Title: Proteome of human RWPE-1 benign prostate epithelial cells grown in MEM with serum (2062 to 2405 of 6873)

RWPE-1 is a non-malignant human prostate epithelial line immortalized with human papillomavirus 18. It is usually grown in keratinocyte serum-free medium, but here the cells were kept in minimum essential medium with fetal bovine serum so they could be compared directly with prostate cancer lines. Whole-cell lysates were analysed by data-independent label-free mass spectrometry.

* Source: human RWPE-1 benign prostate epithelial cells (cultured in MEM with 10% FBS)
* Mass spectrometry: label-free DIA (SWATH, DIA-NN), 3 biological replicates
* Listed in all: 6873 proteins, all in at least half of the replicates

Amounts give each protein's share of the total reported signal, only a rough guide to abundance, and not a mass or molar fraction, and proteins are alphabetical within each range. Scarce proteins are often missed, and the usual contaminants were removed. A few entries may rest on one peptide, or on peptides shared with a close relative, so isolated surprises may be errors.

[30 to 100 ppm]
* AACS – Acetoacetyl-CoA synthetase
* ABCB7 – Iron-sulfur clusters transporter ABCB7, mitochondrial
* ABHD14B – Putative protein-lysine deacylase ABHD14B
* ACADSB – Short/branched chain specific acyl-CoA dehydrogenase, mitochondrial
* ACBD5 – Acyl-CoA-binding domain-containing protein 5
* ACOT13 – Acyl-coenzyme A thioesterase 13
* ACP2 – Lysosomal acid phosphatase
* ACY1 – Aminoacylase-1
* AFDN – Afadin
* AGPS – Alkyldihydroxyacetonephosphate synthase, peroxisomal
* ALDH16A1 – Aldehyde dehydrogenase family 16 member A1
* ANKHD1 – Ankyrin repeat and KH domain-containing protein 1
* ANXA6 – Annexin A6
* AP2A2 – AP-2 complex subunit alpha-2
* AP3D1 – AP-3 complex subunit delta-1
* ARFGAP1 – ADP-ribosylation factor GTPase-activating protein 1
* ARL8A – ADP-ribosylation factor-like protein 8A
* ASCC3 – Activating signal cointegrator 1 complex subunit 3
* ATAD2 – ATPase family AAA domain-containing protein 2
* ATAD3B – ATPase family AAA domain-containing protein 3B
* ATG3 – Ubiquitin-like-conjugating enzyme ATG3
* ATP6V1E1 – V-type proton ATPase subunit E 1
* ATXN3 – Ataxin-3
* BAG2 – BAG family molecular chaperone regulator 2
* BMS1 – Ribosome biogenesis protein BMS1 homolog
* BTAF1 – TATA-binding protein-associated factor 172
* C11orf68 – UPF0696 protein C11orf68
* CAVIN2 – Caveolae-associated protein 2
* CBFB – Core-binding factor subunit beta
* CCDC12 – Coiled-coil domain-containing protein 12
* CD44 – CD44 antigen
* CD82 – CD82 antigen
* CDC73 – Parafibromin
* CDIPT – CDP-diacylglycerol--inositol 3-phosphatidyltransferase
* CDK5RAP3 – CDK5 regulatory subunit-associated protein 3
* CDKN2A – Cyclin-dependent kinase inhibitor 2A
* CFAP20 – Cilia- and flagella-associated protein 20
* CHID1 – Chitinase domain-containing protein 1
* CHLSN – Protein cholesin
* CHMP1A – Charged multivesicular body protein 1a
* CIAO1 – Probable cytosolic iron-sulfur protein assembly protein CIAO1
* CISD3 – CDGSH iron-sulfur domain-containing protein 3, mitochondrial
* CLPX – ATP-dependent clpX-like chaperone, mitochondrial
* CMAS – N-acylneuraminate cytidylyltransferase
* CMBL – Carboxymethylenebutenolidase homolog
* CMSS1 – Protein CMSS1
* CNOT1 – CCR4-NOT transcription complex subunit 1
* CNP – 2',3'-cyclic-nucleotide 3'-phosphodiesterase
* COA7 – Cytochrome c oxidase assembly factor 7
* COG5 – Conserved oligomeric Golgi complex subunit 5
* COQ7 – NADPH-dependent 3-demethoxyubiquinone 3-hydroxylase, mitochondrial
* COX20 – Cytochrome c oxidase assembly protein COX20, mitochondrial
* COX7A2L – Cytochrome c oxidase subunit 7A2-like, mitochondrial
* CPPED1 – Serine/threonine-protein phosphatase CPPED1
* CPT1A – Carnitine O-palmitoyltransferase 1, liver isoform
* CPT2 – Carnitine O-palmitoyltransferase 2, mitochondrial
* CSTF2T – Cleavage stimulation factor subunit 2 tau variant
* CUL4B – Cullin-4B
* CUTA – Protein CutA
* DAZAP1 – DAZ-associated protein 1
* DBNL – Drebrin-like protein
* DBR1 – Lariat debranching enzyme
* DCTN4 – Dynactin subunit 4
* DDX39A – ATP-dependent RNA helicase DDX39A
* DDX50 – ATP-dependent RNA helicase DDX50
* DDX54 – ATP-dependent RNA helicase DDX54
* DGKA – Diacylglycerol kinase alpha
* DIP2B – Disco-interacting protein 2 homolog B
* DNAJA3 – DnaJ homolog subfamily A member 3, mitochondrial
* DNAJB11 – DnaJ homolog subfamily B member 11
* DNAJB12 – DnaJ homolog subfamily B member 12
* DOCK1 – Dedicator of cytokinesis protein 1
* DPCD – Protein DPCD
* EDC4 – Enhancer of mRNA-decapping protein 4
* EHHADH – Peroxisomal bifunctional enzyme
* EI24 – Etoposide-induced protein 2.4 homolog
* EIF2B3 – Translation initiation factor eIF2B subunit gamma
* EMC2 – ER membrane protein complex subunit 2
* ENO2 – Gamma-enolase
* ERAL1 – GTPase Era, mitochondrial
* ERH – Enhancer of rudimentary homolog
* ERI3 – ERI1 exoribonuclease 3
* ERLIN2 – Erlin-2
* EXOC1 – Exocyst complex component 1
* EXOSC1 – Exosome complex component CSL4
* FADD – FAS-associated death domain protein
* FAM133B – Protein FAM133B
* FAM3C – Protein FAM3C
* FAM50A – Protein FAM50A
* FASTKD2 – FAST kinase domain-containing protein 2, mitochondrial
* FERMT2 – Fermitin family homolog 2
* FLYWCH2 – FLYWCH family member 2
* FTSJ3 – pre-rRNA 2'-O-ribose RNA methyltransferase FTSJ3
* FUNDC2 – FUN14 domain-containing protein 2
* GALK1 – Galactokinase
* GET4 – Golgi to ER traffic protein 4 homolog
* GGH – Gamma-glutamyl hydrolase
* GNAQ – Guanine nucleotide-binding protein G(q) subunit alpha
* GNG12 – Guanine nucleotide-binding protein G(I)/G(S)/G(O) subunit gamma-12
* GNL1 – Guanine nucleotide-binding protein-like 1
* GRB7 – Growth factor receptor-bound protein 7
* GRN – Progranulin
* GRSF1 – G-rich sequence factor 1
* GSTK1 – Glutathione S-transferase kappa 1
* GTF3C4 – General transcription factor 3C polypeptide 4
* GTPBP4 – GTP-binding protein 4
* GUSB – Beta-glucuronidase
* HAGH – Hydroxyacylglutathione hydrolase, mitochondrial
* HDHD5 – Haloacid dehalogenase-like hydrolase domain-containing 5
* HEXA – Beta-hexosaminidase subunit alpha
* HIKESHI – Protein Hikeshi
* HMBS – Porphobilinogen deaminase
* HMGN1 – Non-histone chromosomal protein HMG-14
* HPCAL1 – Hippocalcin-like protein 1
* HPDL – 4-hydroxyphenylpyruvate dioxygenase-like protein
* HPGD – 15-hydroxyprostaglandin dehydrogenase [NAD(+)]
* HSPA14 – Heat shock 70 kDa protein 14
* HTRA2 – Serine protease HTRA2, mitochondrial
* IFIT1 – Antiviral innate immune response effector IFIT1
* IFIT5 – Interferon-induced protein with tetratricopeptide repeats 5
* IKBIP – Inhibitor of nuclear factor kappa-B kinase-interacting protein
* IMP4 – U3 small nucleolar ribonucleoprotein protein IMP4
* INTS3 – Integrator complex subunit 3
* IRF3 – Interferon regulatory factor 3
* IRGQ – Immunity-related GTPase family Q protein
* ISCU – Iron-sulfur cluster assembly enzyme ISCU
* IVD – Isovaleryl-CoA dehydrogenase, mitochondrial
* JPT2 – Jupiter microtubule associated homolog 2
* KPNA6 – Importin subunit alpha-7
* KRAS – GTPase KRas
* KYAT1 – Kynurenine--oxoglutarate transaminase 1
* L2HGDH – L-2-hydroxyglutarate dehydrogenase, mitochondrial
* LARP7 – La-related protein 7
* LCN2 – Neutrophil gelatinase-associated lipocalin
* LEMD2 – LEM domain-containing protein 2
* LEMD3 – Inner nuclear membrane protein Man1
* LEO1 – RNA polymerase-associated protein LEO1
* LIG1 – DNA ligase 1
* LLPH – Protein LLP homolog
* LRRFIP1 – Leucine-rich repeat flightless-interacting protein 1
* LRRK1 – Leucine-rich repeat serine/threonine-protein kinase 1
* LUC7L – Putative RNA-binding protein Luc7-like 1
* LYRM4 – LYR motif-containing protein 4
* LYRM7 – Complex III assembly factor LYRM7
* LZIC – Protein LZIC
* MACF1 – Microtubule-actin cross-linking factor 1, isoforms 1/2/3/4/5
* MAPK13 – Mitogen-activated protein kinase 13
* MAPK3 – Mitogen-activated protein kinase 3
* MARCHF5 – E3 ubiquitin-protein ligase MARCHF5
* MEMO1 – Protein MEMO1
* METTL16 – RNA N(6)-adenosine-methyltransferase METTL16
* MFGE8 – Lactadherin
* MGME1 – Mitochondrial genome maintenance exonuclease 1
* MINK1 – Misshapen-like kinase 1
* MKI67 – Proliferation marker protein Ki-67
* MMGT1 – ER membrane protein complex subunit 5
* MON2 – Protein MON2 homolog
* MPRIP – Myosin phosphatase Rho-interacting protein
* MRI1 – Methylthioribose-1-phosphate isomerase
* MRPL22 – Large ribosomal subunit protein uL22m
* MRPL28 – Large ribosomal subunit protein bL28m
* MRPL3 – Large ribosomal subunit protein uL3m
* MRPL49 – Large ribosomal subunit protein mL49
* MRPL50 – Large ribosomal subunit protein mL50
* MRPL9 – Large ribosomal subunit protein bL9m
* MRPS18B – Small ribosomal subunit protein mS40
* MRPS24 – Small ribosomal subunit protein uS3m
* MRPS25 – Small ribosomal subunit protein mS25
* MRPS35 – Small ribosomal subunit protein mS35
* MT-CO1 – Cytochrome c oxidase subunit 1
* MTPAP – Poly(A) RNA polymerase, mitochondrial
* MYO1E – Unconventional myosin-Ie
* NCK1 – SH2/SH3 adapter protein NCK1
* NCOR2 – Nuclear receptor corepressor 2
* NDUFA5 – NADH dehydrogenase [ubiquinone] 1 alpha subcomplex subunit 5
* NDUFAF4 – NADH dehydrogenase [ubiquinone] 1 alpha subcomplex assembly factor 4
* NDUFB11 – NADH dehydrogenase [ubiquinone] 1 beta subcomplex subunit 11, mitochondrial
* NDUFS5 – NADH dehydrogenase [ubiquinone] iron-sulfur protein 5
* NDUFV1 – NADH dehydrogenase [ubiquinone] flavoprotein 1, mitochondrial
* NELFB – Negative elongation factor B
* NIP7 – 60S ribosome subunit biogenesis protein NIP7 homolog
* NLN – Neurolysin, mitochondrial
* NLRP2 – NACHT, LRR and PYD domains-containing protein 2
* NMNAT1 – Nicotinamide/nicotinic acid mononucleotide adenylyltransferase 1
* NPC1 – NPC intracellular cholesterol transporter 1
* NQO2 – Ribosyldihydronicotinamide dehydrogenase [quinone]
* NRM – Nurim
* NT5DC1 – 5'-nucleotidase domain-containing protein 1
* NUBP2 – Cytosolic Fe-S cluster assembly factor NUBP2
* NUFIP2 – FMR1-interacting protein NUFIP2
* NUP210 – Nuclear pore membrane glycoprotein 210
* NUP98 – Nuclear pore complex protein Nup98-Nup96
* NXF1 – Nuclear RNA export factor 1
* NXN – Nucleoredoxin
* OCLN – Occludin
* OGFR – Opioid growth factor receptor
* PACSIN2 – Protein kinase C and casein kinase substrate in neurons protein 2
* PACSIN3 – Protein kinase C and casein kinase substrate in neurons protein 3
* PAM16 – Mitochondrial import inner membrane translocase subunit TIM16
* PARD6B – Partitioning defective 6 homolog beta
* PARP9 – Protein mono-ADP-ribosyltransferase PARP9
* PARVA – Alpha-parvin
* PCBD2 – Pterin-4-alpha-carbinolamine dehydratase 2
* PES1 – Pescadillo homolog
* PEX14 – Peroxisomal membrane protein PEX14
* PFAS – Phosphoribosylformylglycinamidine synthase
* PGM3 – Phosphoacetylglucosamine mutase
* PHAX – Phosphorylated adapter RNA export protein
* PIGS – GPI-anchor transamidase component PIGS
* PIGU – GPI-anchor transamidase component PIGU
* PITHD1 – PITH domain-containing protein 1
* PLCB3 – 1-phosphatidylinositol 4,5-bisphosphate phosphodiesterase beta-3
* PLCH1 – 1-phosphatidylinositol 4,5-bisphosphate phosphodiesterase eta-1
* PLEKHF2 – Pleckstrin homology domain-containing family F member 2
* PLOD3 – Multifunctional procollagen lysine hydroxylase and glycosyltransferase LH3
* PLPBP – Pyridoxal phosphate homeostasis protein
* PM20D2 – Xaa-Arg dipeptidase
* PNO1 – RNA-binding protein PNO1
* POLR1D – DNA-directed RNA polymerases I and III subunit RPAC2
* POLR2A – DNA-directed RNA polymerase II subunit RPB1
* POLR2F – DNA-directed RNA polymerases I, II, and III subunit RPABC2
* POLR2H – DNA-directed RNA polymerases I, II, and III subunit RPABC3
* POTEJ – POTE ankyrin domain family member J
* PPAN – Suppressor of SWI4 1 homolog
* PPIC – Peptidyl-prolyl cis-trans isomerase C
* PPIF – Peptidyl-prolyl cis-trans isomerase F, mitochondrial
* PPIG – Peptidyl-prolyl cis-trans isomerase G
* PPP1R14C – Protein phosphatase 1 regulatory subunit 14C
* PPP4C – Serine/threonine-protein phosphatase 4 catalytic subunit
* PPP6C – Serine/threonine-protein phosphatase 6 catalytic subunit
* PPT1 – Palmitoyl-protein thioesterase 1
* PPWD1 – Peptidylprolyl isomerase domain and WD repeat-containing protein 1
* PRPF3 – U4/U6 small nuclear ribonucleoprotein Prp3
* PRPF4 – U4/U6 small nuclear ribonucleoprotein Prp4
* PRRC2A – Protein PRRC2A
* PRUNE2 – Protein prune homolog 2
* PSCA – Prostate stem cell antigen
* PSMB9 – Proteasome subunit beta type-9
* PSMD9 – 26S proteasome non-ATPase regulatory subunit 9
* PSMG1 – Proteasome assembly chaperone 1
* PSPH – Phosphoserine phosphatase
* PTCD3 – Small ribosomal subunit protein mS39
* PTDSS2 – Phosphatidylserine synthase 2
* PTGFRN – Prostaglandin F2 receptor negative regulator
* PTGS1 – Prostaglandin G/H synthase 1
* PUM3 – Pumilio homolog 3
* PVR – Poliovirus receptor
* PWP2 – Periodic tryptophan protein 2 homolog
* PYCR1 – Pyrroline-5-carboxylate reductase 1, mitochondrial
* QKI – KH domain-containing RNA-binding protein QKI
* QTRT1 – Queuine tRNA-ribosyltransferase catalytic subunit 1
* RAB13 – Ras-related protein Rab-13
* RBM10 – RNA-binding protein 10
* RBM42 – RNA-binding protein 42
* RBM7 – RNA-binding protein 7
* RFC3 – Replication factor C subunit 3
* RIOK3 – Serine/threonine-protein kinase RIO3
* RNF114 – E3 ubiquitin-protein ligase RNF114
* RNMT – mRNA cap guanine-N(7) methyltransferase
* ROCK2 – Rho-associated protein kinase 2
* RPIA – Ribose-5-phosphate isomerase
* RPL36A – Large ribosomal subunit protein eL42
* RPL7L1 – Ribosomal protein uL30-like
* RPS6KB1 – Ribosomal protein S6 kinase beta-1
* RRAS – Ras-related protein R-Ras
* RRP15 – RRP15-like protein
* RRS1 – Ribosome biogenesis regulatory protein homolog
* RXRB – Retinoic acid receptor RXR-beta
* SAMHD1 – Deoxynucleoside triphosphate triphosphohydrolase SAMHD1
* SCD – Stearoyl-CoA desaturase
* SCPEP1 – Retinoid-inducible serine carboxypeptidase
* SDC4 – Syndecan-4
* SEC23IP – SEC23-interacting protein
* SELENBP1 – Methanethiol oxidase
* SERPINB8 – Serpin B8
* SETD7 – Histone-lysine N-methyltransferase SETD7
* SF3B6 – Splicing factor 3B subunit 6
* SH3GLB2 – Endophilin-B2
* SLC12A9 – Solute carrier family 12 member 9
* SLC16A1 – Monocarboxylate transporter 1
* SLC43A3 – Equilibrative nucleobase transporter 1
* SMARCE1 – SWI/SNF-related matrix-associated actin-dependent regulator of chromatin subfamily E member 1
* SNTB2 – Beta-2-syntrophin
* SNX5 – Sorting nexin-5
* SPAG9 – C-Jun-amino-terminal kinase-interacting protein 4
* SPART – Spartin
* SRP19 – Signal recognition particle 19 kDa protein
* SRSF10 – Serine/arginine-rich splicing factor 10
* STAG2 – Cohesin subunit SA-2
* STAMBP – STAM-binding protein
* STEAP1 – STEAP1 protein
* STK3 – Serine/threonine-protein kinase 3
* STRIP1 – Striatin-interacting protein 1
* STRN – Striatin
* STX12 – Syntaxin-12
* STXBP2 – Syntaxin-binding protein 2
* SUPV3L1 – ATP-dependent RNA helicase SUPV3L1, mitochondrial
* SURF6 – Surfeit locus protein 6
* SYAP1 – Synapse-associated protein 1
* SYMPK – Symplekin
* SYNJ2BP – Synaptojanin-2-binding protein
* TACO1 – Translational activator of cytochrome c oxidase 1
* TAP1 – Antigen peptide transporter 1
* TAX1BP1 – Tax1-binding protein 1
* TBC1D23 – TBC1 domain family member 23
* TBL1XR1 – F-box-like/WD repeat-containing protein TBL1XR1
* TBRG4 – FAST kinase domain-containing protein 4
* THOC2 – THO complex subunit 2
* THOC7 – THO complex subunit 7
* THUMPD1 – THUMP domain-containing protein 1
* TIMM50 – Mitochondrial import inner membrane translocase subunit TIM50
* TJP1 – Tight junction protein 1
* TLE3 – Transducin-like enhancer protein 3
* TMEM126A – Transmembrane protein 126A
* TMEM165 – Putative divalent cation/proton antiporter TMEM165
* TMEM214 – Transmembrane protein 214
* TMEM258 – Dolichyl-diphosphooligosaccharide--protein glycosyltransferase subunit TMEM258
* TMEM30A – Cell cycle control protein 50A
* TMEM40 – Transmembrane protein 40
* TMX3 – Protein disulfide-isomerase TMX3
* TOLLIP – Toll-interacting protein
* TOX4 – TOX high mobility group box family member 4
* TPBG – Trophoblast glycoprotein
* TPP2 – Tripeptidyl-peptidase 2
* UBE2D1 – Ubiquitin-conjugating enzyme E2 D1
* UBTF – Nucleolar transcription factor 1
* UBXN7 – UBX domain-containing protein 7
* UQCC1 – Ubiquinol-cytochrome c reductase complex assembly factor 1
* URB2 – Unhealthy ribosome biogenesis protein 2 homolog
* USP39 – Ubiquitin carboxyl-terminal hydrolase 39
* UTP14A – U3 small nucleolar RNA-associated protein 14 homolog A
* VASP – Vasodilator-stimulated phosphoprotein
* VMA21 – Vacuolar ATPase assembly integral membrane protein VMA21
* VPS51 – Vacuolar protein sorting-associated protein 51 homolog
* VTI1A – Vesicle transport through interaction with t-SNAREs homolog 1A
* WDR55 – WD repeat-containing protein 55
* WNK1 – Serine/threonine-protein kinase WNK1
* XPO5 – Exportin-5
* XPO7 – Exportin-7
* YIPF3 – Protein YIPF3
* YIPF4 – Protein YIPF4
* ZC3H11A – Zinc finger CCCH domain-containing protein 11A
* ZFR – Zinc finger RNA-binding protein
* ZGPAT – Zinc finger CCCH-type with G patch domain-containing protein